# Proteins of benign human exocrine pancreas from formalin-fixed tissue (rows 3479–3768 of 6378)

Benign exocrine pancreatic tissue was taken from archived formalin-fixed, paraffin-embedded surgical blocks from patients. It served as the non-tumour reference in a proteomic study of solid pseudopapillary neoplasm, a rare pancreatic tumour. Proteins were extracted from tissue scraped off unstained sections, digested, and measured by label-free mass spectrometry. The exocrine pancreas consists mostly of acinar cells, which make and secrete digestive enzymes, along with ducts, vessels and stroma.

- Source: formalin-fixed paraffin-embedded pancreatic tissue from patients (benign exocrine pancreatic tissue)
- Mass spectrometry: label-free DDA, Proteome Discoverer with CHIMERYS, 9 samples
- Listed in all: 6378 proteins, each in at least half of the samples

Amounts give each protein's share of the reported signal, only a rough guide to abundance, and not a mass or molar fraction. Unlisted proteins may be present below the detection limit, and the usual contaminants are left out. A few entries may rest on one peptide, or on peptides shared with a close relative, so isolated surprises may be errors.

- DAB2 – Disabled homolog 2  11 ppm
- MRPL47 – Large ribosomal subunit protein uL29m  11 ppm
- TEP1 – Telomerase protein component 1  11 ppm
- MT-ND2 – NADH-ubiquinone oxidoreductase chain 2  11 ppm
- CD109 – CD109 antigen  11 ppm
- NBN – Nibrin  11 ppm
- TLE3 – Transducin-like enhancer protein 3  11 ppm
- GIT2 – ARF GTPase-activating protein GIT2  11 ppm
- DAB2IP – Disabled homolog 2-interacting protein  11 ppm
- SLFN5 – Schlafen family member 5  11 ppm
- PXN – Paxillin  11 ppm
- HMOX1 – Heme oxygenase 1  11 ppm
- CRTC1 – CREB-regulated transcription coactivator 1  11 ppm
- WIPI1 – WD repeat domain phosphoinositide-interacting protein 1  11 ppm
- NDUFAB1 – Acyl carrier protein, mitochondrial  11 ppm
- REEP1 – Receptor expression-enhancing protein 1  11 ppm
- MCM3AP – Germinal-center associated nuclear protein  11 ppm
- EFEMP2 – EGF-containing fibulin-like extracellular matrix protein 2  11 ppm
- FNDC3B – Fibronectin type III domain-containing protein 3B  11 ppm
- ARHGAP26 – Rho GTPase-activating protein 26  11 ppm
- CFAP20 – Cilia- and flagella-associated protein 20  11 ppm
- PPP4R3A – Serine/threonine-protein phosphatase 4 regulatory subunit 3A  11 ppm
- ECHDC2 – Enoyl-CoA hydratase domain-containing protein 2, mitochondrial  11 ppm
- CYP27A1 – Sterol 26-hydroxylase, mitochondrial  11 ppm
- AIP – AH receptor-interacting protein  11 ppm
- DNM1 – Dynamin-1  11 ppm
- ELP3 – Elongator complex protein 3  11 ppm
- STX6 – Syntaxin-6  11 ppm
- RDH10 – Retinol dehydrogenase 10  11 ppm
- FHOD1 – FH1/FH2 domain-containing protein 1  11 ppm
- CASP4 – Caspase-4  11 ppm
- SVIL – Supervillin  11 ppm
- CARMIL1 – F-actin-uncapping protein LRRC16A  11 ppm
- PARVB – Beta-parvin  11 ppm
- GRIPAP1 – GRIP1-associated protein 1  11 ppm
- ABCB8 – Mitochondrial potassium channel ATP-binding subunit  11 ppm
- MAGED2 – Melanoma-associated antigen D2  11 ppm
- SNW1 – SNW domain-containing protein 1  11 ppm
- YIPF6 – Protein YIPF6  11 ppm
- TRIM26 – Tripartite motif-containing protein 26  11 ppm
- LRG1 – Leucine-rich alpha-2-glycoprotein  11 ppm
- LPCAT1 – Lysophosphatidylcholine acyltransferase 1  11 ppm
- SEPTIN4 – Septin-4  11 ppm
- RDH14 – Retinol dehydrogenase 14  11 ppm
- SF3B4 – Splicing factor 3B subunit 4  11 ppm
- ZHX2 – Zinc fingers and homeoboxes protein 2  11 ppm
- PPP6C – Serine/threonine-protein phosphatase 6 catalytic subunit  11 ppm
- PHKA1 – Phosphorylase b kinase regulatory subunit alpha, skeletal muscle isoform  11 ppm
- TACO1 – Translational activator of cytochrome c oxidase 1  11 ppm
- SLC30A1 – Proton-coupled zinc antiporter SLC30A1  11 ppm
- PPID – Peptidyl-prolyl cis-trans isomerase D  11 ppm
- POGLUT1 – Protein O-glucosyltransferase 1  11 ppm
- PTK2B – Protein-tyrosine kinase 2-beta  11 ppm
- NFIB – Nuclear factor 1 B-type  11 ppm
- EMC6 – ER membrane protein complex subunit 6  11 ppm
- CAMK1D – Calcium/calmodulin-dependent protein kinase type 1D  11 ppm
- ABI3BP – Target of Nesh-SH3  11 ppm
- CTSS – Cathepsin S  11 ppm
- CNRIP1 – CB1 cannabinoid receptor-interacting protein 1  11 ppm
- GLA – Alpha-galactosidase A  11 ppm
- PSMB9 – Proteasome subunit beta type-9  10 ppm
- MICAL1 – [F-actin]-monooxygenase MICAL1  10 ppm
- MAD1L1 – Mitotic spindle assembly checkpoint protein MAD1  10 ppm
- TMEM68 – DGAT1/2-independent enzyme synthesizing storage lipids  10 ppm
- BSN – Protein bassoon  10 ppm
- SORT1 – Sortilin  10 ppm
- MRPL12 – Large ribosomal subunit protein bL12m  10 ppm
- PPIG – Peptidyl-prolyl cis-trans isomerase G  10 ppm
- ARL8A – ADP-ribosylation factor-like protein 8A  10 ppm
- CD47 – Leukocyte surface antigen CD47  10 ppm
- PLGRKT – Plasminogen receptor (KT)  10 ppm
- NUP153 – Nuclear pore complex protein Nup153  10 ppm
- CDK5 – Cyclin-dependent kinase 5  10 ppm
- NAGLU – Alpha-N-acetylglucosaminidase  10 ppm
- TGFB1 – Transforming growth factor beta-1 proprotein  10 ppm
- IGHV4-38-2 – Immunoglobulin heavy variable 4-38-2  10 ppm
- NUDCD1 – NudC domain-containing protein 1  10 ppm
- SLC25A6 – ADP/ATP translocase 3  10 ppm
- FCGBP – IgGFc-binding protein  10 ppm
- MRPS9 – Small ribosomal subunit protein uS9m  10 ppm
- RBM12B – RNA-binding protein 12B  10 ppm
- CHL1 – Neural cell adhesion molecule L1-like protein  10 ppm
- TBCE – Tubulin-specific chaperone E  10 ppm
- TBCC – Tubulin-specific chaperone C  10 ppm
- P3H1 – Prolyl 3-hydroxylase 1  10 ppm
- GSTM1 – Glutathione S-transferase Mu 1  10 ppm
- DHX32 – Putative pre-mRNA-splicing factor ATP-dependent RNA helicase DHX32  10 ppm
- SCAMP4 – Secretory carrier-associated membrane protein 4  10 ppm
- TSC22D4 – TSC22 domain family protein 4  10 ppm
- EIF2D – Eukaryotic translation initiation factor 2D  10 ppm
- VPS41 – Vacuolar protein sorting-associated protein 41 homolog  10 ppm
- SMCHD1 – Structural maintenance of chromosomes flexible hinge domain-containing protein 1  10 ppm
- BCAP29 – B-cell receptor-associated protein 29  10 ppm
- AP4S1 – AP-4 complex subunit sigma-1  10 ppm
- SERPINE2 – Glia-derived nexin  10 ppm
- NUP107 – Nuclear pore complex protein Nup107  10 ppm
- PCM1 – Pericentriolar material 1 protein  10 ppm
- ERCC6 – DNA excision repair protein ERCC-6  10 ppm
- ENY2 – Transcription and mRNA export factor ENY2  10 ppm
- MRPS28 – Small ribosomal subunit protein bS1m  10 ppm
- ARID1A – AT-rich interactive domain-containing protein 1A  10 ppm
- MRPL49 – Large ribosomal subunit protein mL49  10 ppm
- MAIP1 – m-AAA protease-interacting protein 1, mitochondrial  10 ppm
- HYPK – Huntingtin-interacting protein K  10 ppm
- COQ7 – NADPH-dependent 3-demethoxyubiquinone 3-hydroxylase, mitochondrial  10 ppm
- GET4 – Golgi to ER traffic protein 4 homolog  10 ppm
- KANK4 – KN motif and ankyrin repeat domain-containing protein 4  10 ppm
- ANXA13 – Annexin A13  10 ppm
- ELMO1 – Engulfment and cell motility protein 1  10 ppm
- HCLS1 – Hematopoietic lineage cell-specific protein  10 ppm
- MTPAP – Poly(A) RNA polymerase, mitochondrial  10 ppm
- TAP2 – Antigen peptide transporter 2  10 ppm
- SMTN – Smoothelin  10 ppm
- PRTN3 – Myeloblastin  10 ppm
- LAGE3 – EKC/KEOPS complex subunit LAGE3  10 ppm
- NAA16 – N-alpha-acetyltransferase 16, NatA auxiliary subunit  10 ppm
- SLC16A10 – Monocarboxylate transporter 10  10 ppm
- TRAPPC2 – Trafficking protein particle complex subunit 2  10 ppm
- RPLP1 – Large ribosomal subunit protein P1  10 ppm
- RBX1 – E3 ubiquitin-protein ligase RBX1  10 ppm
- GEMIN2 – Gem-associated protein 2  10 ppm
- PPP2R5C – Serine/threonine-protein phosphatase 2A 56 kDa regulatory subunit gamma isoform  10 ppm
- PPP4R2 – Serine/threonine-protein phosphatase 4 regulatory subunit 2  10 ppm
- MRPL48 – Large ribosomal subunit protein mL48  10 ppm
- APCS – Serum amyloid P-component  10 ppm
- PPFIBP1 – Liprin-beta-1  10 ppm
- BAG5 – BAG family molecular chaperone regulator 5  10 ppm
- RWDD1 – RWD domain-containing protein 1  10 ppm
- CERS1 – Ceramide synthase 1  10 ppm
- STRBP – Spermatid perinuclear RNA-binding protein  10 ppm
- RNASE4 – Ribonuclease 4  10 ppm
- PIP4K2B – Phosphatidylinositol 5-phosphate 4-kinase type-2 beta  10 ppm
- MRPL46 – Large ribosomal subunit protein mL46  10 ppm
- DEPTOR – DEP domain-containing mTOR-interacting protein  10 ppm
- DSG2 – Desmoglein-2  10 ppm
- FMNL2 – Formin-like protein 2  10 ppm
- TSFM – Elongation factor Ts, mitochondrial  9.9 ppm
- QTRT1 – Queuine tRNA-ribosyltransferase catalytic subunit 1  9.9 ppm
- PIK3C3 – Phosphatidylinositol 3-kinase catalytic subunit type 3  9.9 ppm
- MSH2 – DNA mismatch repair protein Msh2  9.9 ppm
- HLA-DPA1 – HLA class II histocompatibility antigen, DP alpha 1 chain  9.9 ppm
- SELENOO – Protein adenylyltransferase SelO, mitochondrial  9.9 ppm
- FIP1L1 – Pre-mRNA 3'-end-processing factor FIP1  9.9 ppm
- CLASP1 – CLIP-associating protein 1  9.9 ppm
- BZW2 – eIF5-mimic protein 1  9.9 ppm
- MRPS16 – Small ribosomal subunit protein bS16m  9.9 ppm
- MRPL18 – Large ribosomal subunit protein uL18m  9.8 ppm
- ROMO1 – Reactive oxygen species modulator 1  9.8 ppm
- TNPO3 – Transportin-3  9.8 ppm
- SUGP2 – SURP and G-patch domain-containing protein 2  9.8 ppm
- ITPA – Inosine triphosphate pyrophosphatase  9.8 ppm
- RAB33B – Ras-related protein Rab-33B  9.8 ppm
- MMP14 – Matrix metalloproteinase-14  9.8 ppm
- SDF4 – 45 kDa calcium-binding protein  9.8 ppm
- TNFAIP8 – Tumor necrosis factor alpha-induced protein 8  9.8 ppm
- IMPDH1 – Inosine-5'-monophosphate dehydrogenase 1  9.8 ppm
- MYO3B – Myosin-IIIb  9.8 ppm
- TAPBPL – Tapasin-related protein  9.8 ppm
- MYO1F – Unconventional myosin-If  9.8 ppm
- DENND3 – DENN domain-containing protein 3  9.8 ppm
- QNG1 – Queuosine 5'-phosphate N-glycosylase/hydrolase  9.8 ppm
- CTSH – Pro-cathepsin H  9.7 ppm
- MORC3 – MORC family CW-type zinc finger protein 3  9.7 ppm
- AP1S1 – AP-1 complex subunit sigma-1A  9.7 ppm
- EPM2AIP1 – EPM2A-interacting protein 1  9.7 ppm
- CAMK2B – Calcium/calmodulin-dependent protein kinase type II subunit beta  9.7 ppm
- FHL3 – Four and a half LIM domains protein 3  9.7 ppm
- TMEM175 – Endosomal/lysosomal proton channel TMEM175  9.7 ppm
- PPP2R5A – Serine/threonine-protein phosphatase 2A 56 kDa regulatory subunit alpha isoform  9.7 ppm
- EXOSC6 – Exosome complex component MTR3  9.7 ppm
- FKBP5 – Peptidyl-prolyl cis-trans isomerase FKBP5  9.7 ppm
- NOLC1 – Nucleolar and coiled-body phosphoprotein 1  9.7 ppm
- MICAL3 – [F-actin]-monooxygenase MICAL3  9.7 ppm
- CPB2 – Carboxypeptidase B2  9.7 ppm
- CLEC11A – C-type lectin domain family 11 member A  9.6 ppm
- UPF2 – Regulator of nonsense transcripts 2  9.6 ppm
- TRMT61A – tRNA (adenine(58)-N(1))-methyltransferase catalytic subunit TRMT61A  9.6 ppm
- ACAP2 – Arf-GAP with coiled-coil, ANK repeat and PH domain-containing protein 2  9.6 ppm
- SMAD4 – Mothers against decapentaplegic homolog 4  9.6 ppm
- CTHRC1 – Collagen triple helix repeat-containing protein 1  9.6 ppm
- PLEKHG3 – Pleckstrin homology domain-containing family G member 3  9.6 ppm
- LEMD3 – Inner nuclear membrane protein Man1  9.6 ppm
- SLC27A2 – Long-chain fatty acid transport protein 2  9.6 ppm
- DNAJC7 – DnaJ homolog subfamily C member 7  9.6 ppm
- MPHOSPH10 – U3 small nucleolar ribonucleoprotein protein MPP10  9.6 ppm
- RFTN1 – Raftlin  9.6 ppm
- LAMB3 – Laminin subunit beta-3  9.6 ppm
- YY1 – Transcriptional repressor protein YY1  9.6 ppm
- NDRG4 – Protein NDRG4  9.6 ppm
- TRADD – Tumor necrosis factor receptor type 1-associated DEATH domain protein  9.6 ppm
- CFHR1 – Complement factor H-related protein 1  9.6 ppm
- PKN2 – Serine/threonine-protein kinase N2  9.5 ppm
- NDUFA11 – NADH dehydrogenase [ubiquinone] 1 alpha subcomplex subunit 11  9.5 ppm
- CYB5B – Cytochrome b5 type B  9.5 ppm
- ELP1 – Elongator complex protein 1  9.5 ppm
- LAMA3 – Laminin subunit alpha-3  9.5 ppm
- COX20 – Cytochrome c oxidase assembly protein COX20, mitochondrial  9.5 ppm
- RNF121 – E3 ubiquitin ligase RNF121  9.5 ppm
- PCID2 – PCI domain-containing protein 2  9.5 ppm
- PIGT – GPI-anchor transamidase component PIGT  9.5 ppm
- KIF2A – Kinesin-like protein KIF2A  9.5 ppm
- ERH – Enhancer of rudimentary homolog  9.5 ppm
- TRIM29 – Tripartite motif-containing protein 29  9.5 ppm
- FGL2 – Fibroleukin  9.5 ppm
- PRG2 – Bone marrow proteoglycan  9.5 ppm
- SDK1 – Protein sidekick-1  9.4 ppm
- CD74 – HLA class II histocompatibility antigen gamma chain  9.4 ppm
- SMAD3 – Mothers against decapentaplegic homolog 3  9.4 ppm
- SLC16A3 – Monocarboxylate transporter 4  9.4 ppm
- CHCHD2 – Coiled-coil-helix-coiled-coil-helix domain-containing protein 2  9.4 ppm
- JAGN1 – Protein jagunal homolog 1  9.4 ppm
- OSBPL8 – Oxysterol-binding protein-related protein 8  9.4 ppm
- MRPL23 – Large ribosomal subunit protein uL23m  9.4 ppm
- IAH1 – Isoamyl acetate-hydrolyzing esterase 1 homolog  9.4 ppm
- TMEM256 – Transmembrane protein 256  9.4 ppm
- CCDC50 – Coiled-coil domain-containing protein 50  9.3 ppm
- SNF8 – Vacuolar-sorting protein SNF8  9.3 ppm
- GSTA4 – Glutathione S-transferase A4  9.3 ppm
- APOL1 – Apolipoprotein L1  9.3 ppm
- TAPBP – Tapasin  9.3 ppm
- NUDT2 – Bis(5'-nucleosyl)-tetraphosphatase [asymmetrical]  9.3 ppm
- RIOX1 – Ribosomal oxygenase 1  9.3 ppm
- TPPP3 – Tubulin polymerization-promoting protein family member 3  9.3 ppm
- POLR2E – DNA-directed RNA polymerases I, II, and III subunit RPABC1  9.3 ppm
- UCK2 – Uridine-cytidine kinase 2  9.3 ppm
- HTATSF1 – 17S U2 SnRNP complex component HTATSF1  9.3 ppm
- TBK1 – Serine/threonine-protein kinase TBK1  9.2 ppm
- SPG21 – Maspardin  9.2 ppm
- YIF1A – Protein YIF1A  9.2 ppm
- RBM27 – RNA-binding protein 27  9.2 ppm
- MTA1 – Metastasis-associated protein MTA1  9.2 ppm
- DPY19L1 – Protein C-mannosyl-transferase DPY19L1  9.1 ppm
- GLS2 – Glutaminase liver isoform, mitochondrial  9.1 ppm
- CD5L – CD5 antigen-like  9.1 ppm
- YIF1B – Protein YIF1B  9.1 ppm
- TNPO2 – Transportin-2  9.1 ppm
- PDCD10 – Programmed cell death protein 10  9.1 ppm
- IDI1 – Isopentenyl-diphosphate Delta-isomerase 1  9.1 ppm
- SYNE1 – Nesprin-1  9.1 ppm
- SIGMAR1 – Sigma non-opioid intracellular receptor 1  9.1 ppm
- LGMN – Legumain  9.1 ppm
- ERI3 – ERI1 exoribonuclease 3  9.1 ppm
- AAMDC – Mth938 domain-containing protein  9.1 ppm
- NAAA – N-acylethanolamine-hydrolyzing acid amidase  9.1 ppm
- ANAPC5 – Anaphase-promoting complex subunit 5  9.1 ppm
- RNASE2 – Non-secretory ribonuclease  9.1 ppm
- GTPBP4 – GTP-binding protein 4  9 ppm
- USE1 – Vesicle transport protein USE1  9 ppm
- TIMM22 – Mitochondrial import inner membrane translocase subunit Tim22  9 ppm
- VWA5B2 – von Willebrand factor A domain-containing protein 5B2  9 ppm
- BCL2L2 – Bcl-2-like protein 2  9 ppm
- PPIH – Peptidyl-prolyl cis-trans isomerase H  9 ppm
- NHERF2 – Na(+)/H(+) exchange regulatory cofactor NHE-RF2  9 ppm
- LTBP1 – Latent-transforming growth factor beta-binding protein 1  9 ppm
- ABCC1 – Multidrug resistance-associated protein 1  9 ppm
- OASL – 2'-5'-oligoadenylate synthase-like protein  9 ppm
- OPTN – Optineurin  9 ppm
- TVP23B – Golgi apparatus membrane protein TVP23 homolog B  9 ppm
- GOPC – Golgi-associated PDZ and coiled-coil motif-containing protein  9 ppm
- STAB1 – Stabilin-1  9 ppm
- MT-ATP8 – ATP synthase F(0) complex subunit 8  8.9 ppm
- C11orf68 – UPF0696 protein C11orf68  8.9 ppm
- SPRYD7 – SPRY domain-containing protein 7  8.9 ppm
- IFI35 – Interferon-induced 35 kDa protein  8.9 ppm
- CDC42EP1 – Cdc42 effector protein 1  8.9 ppm
- NMI – N-myc-interactor  8.9 ppm
- ZNRF2 – E3 ubiquitin-protein ligase ZNRF2  8.9 ppm
- YARS2 – Tyrosine--tRNA ligase, mitochondrial  8.9 ppm
- MKRN2 – E3 ubiquitin-protein ligase makorin-2  8.9 ppm
- SIDT2 – SID1 transmembrane family member 2  8.9 ppm
- MXRA5 – Matrix-remodeling-associated protein 5  8.8 ppm
- NUDT12 – NAD-capped RNA hydrolase NUDT12  8.8 ppm
- VPS28 – Vacuolar protein sorting-associated protein 28 homolog  8.8 ppm
- C8A – Complement component C8 alpha chain  8.8 ppm
- ASCC1 – Activating signal cointegrator 1 complex subunit 1  8.8 ppm
- ATP5MK – ATP synthase F(0) complex subunit k, mitochondrial  8.8 ppm
- ARHGAP35 – Rho GTPase-activating protein 35  8.8 ppm
- DOP1B – Protein DOP1B  8.8 ppm
- MRPL54 – Large ribosomal subunit protein mL54  8.8 ppm
- SLC66A3 – Solute carrier family 66 member 3  8.8 ppm
- RAP2B – Ras-related protein Rap-2b  8.8 ppm
- SNX33 – Sorting nexin-33  8.7 ppm
- GNAI1 – Guanine nucleotide-binding protein G(i) subunit alpha-1  8.7 ppm
- PARP12 – Protein mono-ADP-ribosyltransferase PARP12  8.7 ppm
- TXLNA – Alpha-taxilin  8.7 ppm
- PKP4 – Plakophilin-4  8.7 ppm
- HK3 – Hexokinase-3  8.7 ppm
- MAP3K7 – Mitogen-activated protein kinase kinase kinase 7  8.7 ppm
- LAMTOR4 – Ragulator complex protein LAMTOR4  8.7 ppm
- FOLR2 – Folate receptor beta  8.7 ppm